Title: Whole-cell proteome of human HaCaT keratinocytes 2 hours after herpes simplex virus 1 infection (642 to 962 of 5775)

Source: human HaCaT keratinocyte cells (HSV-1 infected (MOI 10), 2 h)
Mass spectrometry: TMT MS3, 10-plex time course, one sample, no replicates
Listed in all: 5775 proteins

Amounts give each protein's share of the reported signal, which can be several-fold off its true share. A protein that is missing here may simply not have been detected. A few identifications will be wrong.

642. UBE2I — 0.037%
643. HMMR — 0.037%
644. CDC5L — 0.037%
645. PSMB7 — 0.037%
646. RAB11B — 0.037%
647. PSMC1 — 0.037%
648. ANXA7 — 0.037%
649. AP3B1 — 0.037%
650. MPRIP — 0.037%
651. USP10 — 0.037%
652. SRP68 — 0.037%
653. RPL37A — 0.037%
654. CEBPZ — 0.037%
655. CORO1C — 0.037%
656. NARS1 — 0.037%
657. CTPS1 — 0.037%
658. CYFIP1 — 0.037%
659. EHD4 — 0.037%
660. CUL2 — 0.037%
661. GOLGB1 — 0.036%
662. PEBP1 — 0.036%
663. PARK7 — 0.036%
664. AP2A1 — 0.036%
665. HCFC1 — 0.036%
666. PBK — 0.036%
667. DNAJC8 — 0.036%
668. SEC23IP — 0.036%
669. ZFR — 0.036%
670. SARS1 — 0.036%
671. MAT2A — 0.036%
672. BOD1L1 — 0.036%
673. PSMC2 — 0.036%
674. PES1 — 0.036%
675. PPME1 — 0.036%
676. HSD17B10 — 0.036%
677. CLTB — 0.036%
678. SAMD9 — 0.036%
679. HNRNPAB — 0.036%
680. EIF4A1 — 0.036%
681. AKAP13 — 0.036%
682. TXN — 0.035%
683. BAZ1B — 0.035%
684. NUCB1 — 0.035%
685. SLTM — 0.035%
686. VAPA — 0.035%
687. ABCF1 — 0.035%
688. CUL1 — 0.035%
689. AGPS — 0.035%
690. EIF3H — 0.035%
691. RPL23 — 0.035%
692. RPL35 — 0.035%
693. GALNT2 — 0.035%
694. NKRF — 0.035%
695. IARS2 — 0.035%
696. NUP93 — 0.035%
697. ATP1B3 — 0.035%
698. GLRX3 — 0.035%
699. PSMC6 — 0.035%
700. API5 — 0.034%
701. HDAC2 — 0.034%
702. ACO2 — 0.034%
703. DNAJC7 — 0.034%
704. HSD17B4 — 0.034%
705. RAB8A — 0.034%
706. RANBP1 — 0.034%
707. RBM27 — 0.034%
708. VARS1 — 0.034%
709. STAT1 — 0.034%
710. RBM17 — 0.034%
711. LUZP1 — 0.034%
712. CPNE3 — 0.034%
713. YTHDF2 — 0.034%
714. TPM1 — 0.034%
715. ANKHD1 — 0.034%
716. PSMA4 — 0.034%
717. MSH2 — 0.034%
718. ALCAM — 0.034%
719. PHB1 — 0.034%
720. EMD — 0.034%
721. UGGT1 — 0.034%
722. LUC7L3 — 0.034%
723. NUP205 — 0.034%
724. YBX3 — 0.034%
725. U2SURP — 0.034%
726. GEMIN5 — 0.034%
727. RPS23 — 0.034%
728. UGP2 — 0.034%
729. ATP5PO — 0.034%
730. MTDH — 0.034%
731. LONP1 — 0.034%
732. METAP2 — 0.034%
733. SMARCC2 — 0.034%
734. RNPEP — 0.033%
735. XPO5 — 0.033%
736. ZC3H11A — 0.033%
737. SRP54 — 0.033%
738. MAPK1 — 0.033%
739. TPX2 — 0.033%
740. OGT — 0.033%
741. GGCT — 0.033%
742. UNC45A — 0.033%
743. PRMT5 — 0.033%
744. HELLS — 0.033%
745. EIF3G — 0.033%
746. ACADM — 0.033%
747. PSMC5 — 0.033%
748. NOP14 — 0.033%
749. ARHGDIA — 0.033%
750. SLC25A4 — 0.033%
751. RPS21 — 0.033%
752. SPATS2L — 0.033%
753. NOP58 — 0.033%
754. MACROH2A1 — 0.033%
755. LYAR — 0.033%
756. POLA1 — 0.033%
757. YLPM1 — 0.033%
758. SHTN1 — 0.032%
759. LGALS1 — 0.032%
760. DBNL — 0.032%
761. HTATSF1 — 0.032%
762. SERPINB6 — 0.032%
763. RFC2 — 0.032%
764. MATR3 — 0.032%
765. OXCT1 — 0.032%
766. PITRM1 — 0.032%
767. TBC1D2 — 0.032%
768. ALDH18A1 — 0.032%
769. ALDH7A1 — 0.032%
770. ASCC3 — 0.032%
771. COPS4 — 0.032%
772. RPS20 — 0.032%
773. CALU — 0.032%
774. H1-0 — 0.032%
775. LIG1 — 0.032%
776. PRDX4 — 0.032%
777. ERP44 — 0.032%
778. ACTR2 — 0.032%
779. DNM2 — 0.032%
780. RNF40 — 0.032%
781. TPD52L2 — 0.032%
782. FTSJ3 — 0.032%
783. ANO1 — 0.032%
784. ABCF2 — 0.032%
785. CDC73 — 0.032%
786. SMARCA4 — 0.032%
787. ATXN2L — 0.032%
788. ZC3H14 — 0.032%
789. ATP2A2 — 0.032%
790. SF3A3 — 0.031%
791. ELAVL1 — 0.031%
792. GPHN — 0.031%
793. UMPS — 0.031%
794. ETF1 — 0.031%
795. RRP1B — 0.031%
796. DIDO1 — 0.031%
797. TXNDC5 — 0.031%
798. ATL3 — 0.031%
799. HMGB2 — 0.031%
800. SNRPB — 0.031%
801. SYAP1 — 0.031%
802. SDHA — 0.031%
803. BTF3L4 — 0.031%
804. NIFK — 0.031%
805. SEPTIN2 — 0.031%
806. TBCA — 0.031%
807. ARPC3 — 0.031%
808. DNTTIP2 — 0.031%
809. CTR9 — 0.031%
810. SARG — 0.031%
811. POLR2B — 0.031%
812. ATAD2 — 0.031%
813. NIT2 — 0.031%
814. CNN2 — 0.031%
815. AIMP2 — 0.031%
816. PRRC2B — 0.031%
817. S100A6 — 0.031%
818. NIPBL — 0.031%
819. PCBP3 — 0.031%
820. YWHAH — 0.03%
821. CGN — 0.03%
822. PPIF — 0.03%
823. SAFB — 0.03%
824. SRSF4 — 0.03%
825. HTATIP2 — 0.03%
826. PPM1G — 0.03%
827. TOR1AIP1 — 0.03%
828. PICALM — 0.03%
829. NSFL1C — 0.03%
830. DDX50 — 0.03%
831. SRSF1 — 0.03%
832. SEC16A — 0.03%
833. NOB1 — 0.03%
834. DDX20 — 0.03%
835. ANP32A — 0.03%
836. CNN3 — 0.03%
837. DYNC1I2 — 0.03%
838. THBS1 — 0.03%
839. ENAH — 0.03%
840. CLPX — 0.03%
841. SMARCA5 — 0.03%
842. MISP — 0.03%
843. RAB3GAP2 — 0.03%
844. PLIN3 — 0.03%
845. NOC3L — 0.03%
846. HGS — 0.03%
847. ZYX — 0.03%
848. RPAP3 — 0.03%
849. TACSTD2 — 0.03%
850. HMGN1 — 0.029%
851. STK24 — 0.029%
852. HK2 — 0.029%
853. RB1 — 0.029%
854. GTF2F2 — 0.029%
855. NUDT5 — 0.029%
856. DNAJC13 — 0.029%
857. PTK2B — 0.029%
858. PSMD13 — 0.029%
859. RBM4 — 0.029%
860. DDX23 — 0.029%
861. DHX38 — 0.029%
862. TUBA1C — 0.029%
863. TECR — 0.029%
864. GSS — 0.029%
865. SNX6 — 0.029%
866. WDR3 — 0.029%
867. CCN1 — 0.029%
868. CCAR1 — 0.029%
869. OAT — 0.029%
870. USO1 — 0.029%
871. SUGT1 — 0.029%
872. USP8 — 0.029%
873. NOL8 — 0.029%
874. GTF3C1 — 0.029%
875. SAFB2 — 0.029%
876. FUBP3 — 0.029%
877. ZW10 — 0.029%
878. NUF2 — 0.029%
879. UBE2V1 — 0.029%
880. AKR1B1 — 0.029%
881. LUC7L2 — 0.029%
882. BAZ1A — 0.029%
883. CHCHD3 — 0.029%
884. RBBP6 — 0.029%
885. POP1 — 0.029%
886. ACOT7 — 0.029%
887. EHD1 — 0.028%
888. CRABP2 — 0.028%
889. TCERG1 — 0.028%
890. NHLRC2 — 0.028%
891. DHX8 — 0.028%
892. LMO7 — 0.028%
893. PFDN6 — 0.028%
894. PSAP — 0.028%
895. DPYSL2 — 0.028%
896. HNRNPH1 — 0.028%
897. CD44 — 0.028%
898. RTRAF — 0.028%
899. LAP3 — 0.028%
900. PSME3IP1 — 0.028%
901. UQCRB — 0.028%
902. USP14 — 0.028%
903. EIF3J — 0.028%
904. TRMT6 — 0.028%
905. HMGCS1 — 0.028%
906. KDM2A — 0.028%
907. PDLIM7 — 0.028%
908. RACGAP1 — 0.028%
909. XRN2 — 0.028%
910. PPIE — 0.028%
911. TXNL1 — 0.028%
912. CD109 — 0.028%
913. SYMPK — 0.028%
914. PREP — 0.028%
915. PRP4K — 0.028%
916. STAU1 — 0.028%
917. NCAPD2 — 0.028%
918. PCMT1 — 0.028%
919. DYNC1LI2 — 0.028%
920. FKBP15 — 0.028%
921. DYNC1LI1 — 0.028%
922. EIF3E — 0.028%
923. NUDT21 — 0.028%
924. BUB3 — 0.028%
925. CD2AP — 0.028%
926. CAPNS1 — 0.028%
927. EPS15 — 0.028%
928. RNH1 — 0.028%
929. ATP6V1E1 — 0.028%
930. RPN2 — 0.028%
931. KIF23 — 0.028%
932. S100A13 — 0.028%
933. DHX16 — 0.028%
934. DSG2 — 0.028%
935. PXN — 0.028%
936. TMOD3 — 0.028%
937. USP5 — 0.028%
938. ELAC2 — 0.028%
939. MIA3 — 0.027%
940. GRPEL1 — 0.027%
941. PSMB6 — 0.027%
942. ADSS2 — 0.027%
943. SERPINB13 — 0.027%
944. PRDX3 — 0.027%
945. COG4 — 0.027%
946. RPS14 — 0.027%
947. PGM1 — 0.027%
948. MRPL39 — 0.027%
949. PFAS — 0.027%
950. DLGAP5 — 0.027%
951. MRTO4 — 0.027%
952. PRPF4 — 0.027%
953. TBCE — 0.027%
954. ARPC4 — 0.027%
955. FAM83H — 0.027%
956. SNX12 — 0.027%
957. GOLGA3 — 0.027%
958. NEMF — 0.027%
959. AKAP9 — 0.027%
960. EIF3F — 0.027%
961. DDOST — 0.027%
962. DBI — 0.027%